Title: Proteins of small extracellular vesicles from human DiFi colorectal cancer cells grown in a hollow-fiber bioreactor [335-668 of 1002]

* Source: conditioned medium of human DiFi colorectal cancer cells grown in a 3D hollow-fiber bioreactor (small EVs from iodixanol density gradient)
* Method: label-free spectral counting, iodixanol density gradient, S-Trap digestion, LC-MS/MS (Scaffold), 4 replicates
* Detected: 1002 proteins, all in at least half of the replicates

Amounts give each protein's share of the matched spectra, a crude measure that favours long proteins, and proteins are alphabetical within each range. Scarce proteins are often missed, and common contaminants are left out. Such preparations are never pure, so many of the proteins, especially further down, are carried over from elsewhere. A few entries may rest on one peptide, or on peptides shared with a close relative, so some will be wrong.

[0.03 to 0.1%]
gene_name	description
ACP2	Lysosomal acid phosphatase
ACTR3	Actin-related protein 3
ADAM15	Disintegrin and metalloproteinase domain-containing protein 15
AGRN	Agrin
AHNAK	Neuroblast differentiation-associated protein AHNAK
ALDOC	Fructose-bisphosphate aldolase C
ANO6	Anoctamin-6
ANO9	Anoctamin-9
ANXA1	Annexin A1
AP2M1	AP-2 complex subunit mu
APMAP	Adipocyte plasma membrane-associated protein
ARHGDIA	Rho GDP-dissociation inhibitor 1
ARL8B	ADP-ribosylation factor-like protein 8B
ATP7A	Copper-transporting ATPase 1
ATP9A	Probable phospholipid-transporting ATPase IIA
ATRN	Attractin
B2M	Beta-2-microglobulin
CA9	Carbonic anhydrase 9
CAB39	Calcium-binding protein 39
CANX	Calnexin
CAP1	Adenylyl cyclase-associated protein 1
CAPG	Macrophage-capping protein
CBLB	E3 ubiquitin-protein ligase CBL-B
CD276	CD276 antigen
CD82	CD82 antigen
CDC42BPA	Serine/threonine-protein kinase MRCK alpha
CEACAM7	Cell adhesion molecule CEACAM7
CHMP4B	Charged multivesicular body protein 4b
CLDND1	Claudin domain-containing protein 1
CPD	Carboxypeptidase D
CPNE2	Copine-2
CRK	Adapter molecule crk
CRKL	Crk-like protein
CSNK1A1	Casein kinase I isoform alpha
CSNK1G2	Casein kinase I isoform gamma-2
CSNK1G3	Casein kinase I isoform gamma-3
CTSD	Cathepsin D
CYRIB	CYFIP-related Rac1 interactor B
DDR1	Epithelial discoidin domain-containing receptor 1
DDX3X	ATP-dependent RNA helicase DDX3X
DNAJA1	DnaJ homolog subfamily A member 1
DNAJA2	DnaJ homolog subfamily A member 2
DNASE1L1	Deoxyribonuclease-1-like 1
DNM2	Dynamin-2
DOCK9	Dedicator of cytokinesis protein 9
DSTN	Destrin
EEPD1	Endonuclease/exonuclease/phosphatase family domain-containing protein 1
EFNB2	Ephrin-B2
EIF4A1	Eukaryotic initiation factor 4A-I
EIF5A	Eukaryotic translation initiation factor 5A-1
ENPP4	Bis(5'-adenosyl)-triphosphatase ENPP4
EPHB1	Ephrin type-B receptor 1
EPS8L1	Epidermal growth factor receptor kinase substrate 8-like protein 1
ERBIN	Erbin
ERP44	Endoplasmic reticulum resident protein 44
FAM234A	Protein FAM234A
FLVCR1	Choline/ethanolamine transporter FLVCR1
FTH1	Ferritin heavy chain
GDPD5	Glycerophosphodiester phosphodiesterase domain-containing protein 5
GPRC5C	G-protein coupled receptor family C group 5 member C
GSTP1	Glutathione S-transferase P
H2BC4	Histone H2B type 1-C/E/F/G/I
HGS	Hepatocyte growth factor-regulated tyrosine kinase substrate
HLA-A	HLA class I histocompatibility antigen, A alpha chain
HLA-B	HLA class I histocompatibility antigen, B alpha chain
HLA-C	HLA class I histocompatibility antigen, C alpha chain
HPCAL1	Hippocalcin-like protein 1
HSPA5	Endoplasmic reticulum chaperone BiP
IGSF3	Immunoglobulin superfamily member 3
ITCH	E3 ubiquitin-protein ligase Itchy homolog
JAG1	Protein jagged-1
KCNN4	Intermediate conductance calcium-activated potassium channel protein 4
KIAA0319L	Dyslexia-associated protein KIAA0319-like protein
KIF5B	Kinesin-1 heavy chain
KLK10	Kallikrein-10
KRT8	Keratin, type II cytoskeletal 8
LAMP2	Lysosome-associated membrane glycoprotein 2
LCK	Tyrosine-protein kinase Lck
LCP1	Plastin-2
LMAN2	Vesicular integral-membrane protein VIP36
LNX2	Ligand of Numb protein X 2
LRRC57	Leucine-rich repeat-containing protein 57
LY75	Lymphocyte antigen 75
LYPD8	Ly6/PLAUR domain-containing protein 8
M6PR	Cation-dependent mannose-6-phosphate receptor
MARCKSL1	MARCKS-related protein
MARK2	Serine/threonine-protein kinase MARK2
ME1	NADP-dependent malic enzyme
MGRN1	E3 ubiquitin-protein ligase MGRN1
MITD1	MIT domain-containing protein 1
MPP7	MAGUK p55 subfamily member 7
MPZL1	Myelin protein zero-like protein 1
MVB12A	Multivesicular body subunit 12A
MYH14	Myosin-14
NAALADL1	Aminopeptidase NAALADL1
NAPA	Alpha-soluble NSF attachment protein
NCK2	Cytoplasmic protein NCK2
NEDD4L	E3 ubiquitin-protein ligase NEDD4-like
NEU3	Sialidase-3
NME1	Nucleoside diphosphate kinase A
NME2	Nucleoside diphosphate kinase B
NPTN	Neuroplastin
NQO1	NAD(P)H dehydrogenase [quinone] 1
OCLN	Occludin
P2RX4	P2X purinoceptor 4
P4HB	Protein disulfide-isomerase
PACSIN2	Protein kinase C and casein kinase substrate in neurons protein 2
PAICS	Bifunctional phosphoribosylaminoimidazole carboxylase/phosphoribosylaminoimidazole succinocarboxamide synthetase
PAK4	Serine/threonine-protein kinase PAK 4
PCBP1	Poly(rC)-binding protein 1
PDCD10	Programmed cell death protein 10
PGAM1	Phosphoglycerate mutase 1
PGD	6-phosphogluconate dehydrogenase, decarboxylating
PHLDA1	Pleckstrin homology-like domain family A member 1
PHLDA2	Pleckstrin homology-like domain family A member 2
PLA2G2A	Phospholipase A2, membrane associated
PLAUR	Urokinase plasminogen activator surface receptor
PLPP2	Phospholipid phosphatase 2
PLS1	Plastin-1
PLSCR1	Phospholipid scramblase 1
PLSCR3	Phospholipid scramblase 3
POF1B	Protein POF1B
PPA1	Inorganic pyrophosphatase
PPP2R1A	Serine/threonine-protein phosphatase 2A 65 kDa regulatory subunit A alpha isoform
PRDX2	Peroxiredoxin-2
PRDX6	Peroxiredoxin-6
PRSS8	Prostasin
PSMA2	Proteasome subunit alpha type-2
PSMA6	Proteasome subunit alpha type-6
PSMB1	Proteasome subunit beta type-1
PSMB6	Proteasome subunit beta type-6
PTP4A2	Protein tyrosine phosphatase type IVA 2
PTPN11	Tyrosine-protein phosphatase non-receptor type 11
PTPN23	Tyrosine-protein phosphatase non-receptor type 23
PTPRG	Receptor-type tyrosine-protein phosphatase gamma
PTTG1IP	Pituitary tumor-transforming gene 1 protein-interacting protein
RAB11B	Ras-related protein Rab-11B
RAB13	Ras-related protein Rab-13
RAB14	Ras-related protein Rab-14
RAB20	Ras-related protein Rab-20
RAB22A	Ras-related protein Rab-22A
RAB2A	Ras-related protein Rab-2A
RAB5A	Ras-related protein Rab-5A
RAB5B	Ras-related protein Rab-5B
RAB6A	Ras-related protein Rab-6A
RAB8A	Ras-related protein Rab-8A
RAN	GTP-binding nuclear protein Ran
RHBDF1	Inactive rhomboid protein 1
RHOF	Rho-related GTP-binding protein RhoF
RP2	Protein XRP2
RRAS2	Ras-related protein R-Ras2
RSU1	Ras suppressor protein 1
RTKN	Rhotekin
RUVBL2	RuvB-like 2
S100A10	Protein S100-A10
S100A11	Protein S100-A11
S100A16	Protein S100-A16
S100A4	Protein S100-A4
SEPTIN11	Septin-11
SEPTIN9	Septin-9
SERPINB1	Leukocyte elastase inhibitor
SERPINH1	Serpin H1
SLC26A6	Solute carrier family 26 member 6
SLC30A1	Proton-coupled zinc antiporter SLC30A1
SLC43A2	Large neutral amino acids transporter small subunit 4
SLC4A7	Sodium bicarbonate cotransporter 3
SLC5A6	Sodium-dependent multivitamin transporter
SLC6A8	Sodium- and chloride-dependent creatine transporter 1
SLC7A5	Large neutral amino acids transporter small subunit 1
SLCO3A1	Solute carrier organic anion transporter family member 3A1
SMPDL3B	Acid sphingomyelinase-like phosphodiesterase 3b
SNAP23	Synaptosomal-associated protein 23
SOD1	Superoxide dismutase [Cu-Zn]
SPINT1	Kunitz-type protease inhibitor 1
SPINT2	Kunitz-type protease inhibitor 2
ST13	Hsc70-interacting protein
STAM	Signal transducing adapter molecule 1
STIP1	Stress-induced-phosphoprotein 1
STK10	Serine/threonine-protein kinase 10
STK24	Serine/threonine-protein kinase 24
SYPL1	Synaptophysin-like protein 1
TALDO1	Transaldolase
TFRC	Transferrin receptor protein 1
TGFBI	Transforming growth factor-beta-induced protein ig-h3
TJP1	Tight junction protein 1
TLN2	Talin-2
TM9SF2	Transmembrane 9 superfamily member 2
TM9SF3	Transmembrane 9 superfamily member 3
TM9SF4	Transmembrane 9 superfamily member 4
TMC6	Transmembrane channel-like protein 6
TMED10	Transmembrane emp24 domain-containing protein 10
TMED2	Transmembrane emp24 domain-containing protein 2
TMEM30A	Cell cycle control protein 50A
TMEM87A	Transmembrane protein 87A
TNK2	Activated CDC42 kinase 1
TOLLIP	Toll-interacting protein
TOM1L1	TOM1-like protein 1
TRIO	Triple functional domain protein
TSPAN1	Tetraspanin-1
TXN	Thioredoxin
TYK2	Non-receptor tyrosine-protein kinase TYK2
UBA1	Ubiquitin-like modifier-activating enzyme 1
UBE2D3	Ubiquitin-conjugating enzyme E2 D3
UBE2N	Ubiquitin-conjugating enzyme E2 N
UGDH	UDP-glucose 6-dehydrogenase
USP6NL	USP6 N-terminal-like protein
VAMP8	Vesicle-associated membrane protein 8
VASP	Vasodilator-stimulated phosphoprotein
VPS4A	Vacuolar protein sorting-associated protein 4A
VSNL1	Visinin-like protein 1
VTA1	Vacuolar protein sorting-associated protein VTA1 homolog
WDR1	WD repeat-containing protein 1
ZDHHC20	Palmitoyltransferase ZDHHC20

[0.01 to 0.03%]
symbol	description
ABCA1	Phospholipid-transporting ATPase ABCA1
ACP3	Prostatic acid phosphatase
AHCYL1	S-adenosylhomocysteine hydrolase-like protein 1
AP2S1	AP-2 complex subunit sigma
ARHGEF16	Rho guanine nucleotide exchange factor 16
BMPR2	Bone morphogenetic protein receptor type-2
CAB39L	Calcium-binding protein 39-like
CAND1	Cullin-associated NEDD8-dissociated protein 1
CBR1	Carbonyl reductase [NADPH] 1
CCNY	Cyclin-Y
CD320	CD320 antigen
CD47	Leukocyte surface antigen CD47
CHMP1A	Charged multivesicular body protein 1a
CHMP2B	Charged multivesicular body protein 2b
CMPK1	UMP-CMP kinase
CORO1B	Coronin-1B
CSTB	Cystatin-B
CYP2S1	Cytochrome P450 2S1
DNAJC5	DnaJ homolog subfamily C member 5
DSP	Desmoplakin
DTNB	Dystrobrevin beta
DTX4	E3 ubiquitin-protein ligase DTX4
EFHD2	EF-hand domain-containing protein D2
ENTPD8	Ectonucleoside triphosphate diphosphohydrolase 8
EPHA4	Ephrin type-A receptor 4
EPS8L2	Epidermal growth factor receptor kinase substrate 8-like protein 2
ESD	S-formylglutathione hydrolase
FGFR4	Fibroblast growth factor receptor 4
FKBP1A	Peptidyl-prolyl cis-trans isomerase FKBP1A
FLNA	Filamin-A
FLNB	Filamin-B
FMNL2	Formin-like protein 2
FRMD8	FERM domain-containing protein 8
GAA	Lysosomal alpha-glucosidase
GGT7	Glutathione hydrolase 7
GMDS	GDP-mannose 4,6 dehydratase
GOLGA7	Golgin subfamily A member 7
GPR155	Lysosomal cholesterol signaling protein
GPRC5B	G-protein coupled receptor family C group 5 member B
H3C15	Histone H3.2
HSP90B1	Endoplasmin
HTATIP2	Protein HTATIP2
IHH	Indian hedgehog protein
ILK	Scaffold protein ILK
KIRREL1	Kin of IRRE-like protein 1
KRT18	Keratin, type I cytoskeletal 18
KRTCAP3	Keratinocyte-associated protein 3
LMAN1	Protein ERGIC-53
LMBRD1	Lysosomal cobalamin transport escort protein LMBD1
LPAR2	Lysophosphatidic acid receptor 2
MAPK14	Mitogen-activated protein kinase 14
MARCKS	Myristoylated alanine-rich C-kinase substrate
MDH1	Malate dehydrogenase, cytoplasmic
MEAK7	MTOR-associated protein MEAK7
MEMO1	Protein MEMO1
MMP14	Matrix metalloproteinase-14
MOB1A	MOB kinase activator 1A
MUC1	Mucin-1
MUC12	Mucin-12
MUC4	Mucin-4
MYADM	Myeloid-associated differentiation marker
MYL12A	Myosin regulatory light chain 12A
MYL6	Myosin light polypeptide 6
NOTCH2	Neurogenic locus notch homolog protein 2
NUCB1	Nucleobindin-1
OTUB1	Ubiquitin thioesterase OTUB1
OXSR1	Serine/threonine-protein kinase OSR1
PACSIN3	Protein kinase C and casein kinase substrate in neurons protein 3
PARD3	Partitioning defective 3 homolog
PARK7	Parkinson disease protein 7
PCDH1	Protocadherin-1
PDIA6	Protein disulfide-isomerase A6
PERP	p53 apoptosis effector related to PMP-22
PGAP6	Post-GPI attachment to proteins factor 6
PIP4P1	Type 1 phosphatidylinositol 4,5-bisphosphate 4-phosphatase
PLCB4	1-phosphatidylinositol 4,5-bisphosphate phosphodiesterase beta-4
PLEKHB2	Pleckstrin homology domain-containing family B member 2
PLS3	Plastin-3
PPIB	Peptidyl-prolyl cis-trans isomerase B
PRKCD	Protein kinase C delta type
PSEN1	Presenilin-1
PSMA4	Proteasome subunit alpha type-4
PSMA7	Proteasome subunit alpha type-7
PTGES3	Prostaglandin E synthase 3
PTP4A1	Protein tyrosine phosphatase type IVA 1
PTPRE	Receptor-type tyrosine-protein phosphatase epsilon
RAB25	Ras-related protein Rab-25
RNF149	E3 ubiquitin-protein ligase RNF149
RNPEP	Aminopeptidase B
S100A14	Protein S100-A14
SDC1	Syndecan-1
SLC38A1	Sodium-coupled neutral amino acid symporter 1
SLC39A5	Zinc transporter ZIP5
SLC44A4	Choline transporter-like protein 4
SLC52A2	Solute carrier family 52, riboflavin transporter, member 2
SLC6A6	Sodium- and chloride-dependent taurine transporter
SLCO2B1	Solute carrier organic anion transporter family member 2B1
SNX9	Sorting nexin-9
SPAST	Spastin
SRI	Sorcin
STAMBP	STAM-binding protein
STEAP3	Metalloreductase STEAP3
SURF4	Surfeit locus protein 4
SYNGR2	Synaptogyrin-2
SYT7	Synaptotagmin-7
TACSTD2	Tumor-associated calcium signal transducer 2
TAOK1	Serine/threonine-protein kinase TAO1
TARS1	Threonine--tRNA ligase 1, cytoplasmic
TMBIM1	Protein lifeguard 3
TMED7	Transmembrane emp24 domain-containing protein 7
TPT1	Translationally-controlled tumor protein
TREH	Trehalase
TSPAN5	Tetraspanin-5
TSPAN9	Tetraspanin-9
UBE2L3	Ubiquitin-conjugating enzyme E2 L3
UEVLD	Ubiquitin-conjugating enzyme E2 variant 3
VAMP3	Vesicle-associated membrane protein 3
VPS25	Vacuolar protein-sorting-associated protein 25
VPS36	Vacuolar protein-sorting-associated protein 36
WASF2	Actin-binding protein WASF2
YKT6	Synaptobrevin homolog YKT6